PC 17:1_17:1

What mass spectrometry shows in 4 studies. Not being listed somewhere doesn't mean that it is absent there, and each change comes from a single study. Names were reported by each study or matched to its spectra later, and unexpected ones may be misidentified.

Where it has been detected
tongue (Homo sapiens); 1 study
liver (Mus musculus); 1 study
cultured cells (Mycoplasma mycoides); 1 study

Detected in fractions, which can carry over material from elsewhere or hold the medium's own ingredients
skeletal muscle, mitochondria (Mus musculus); 1 study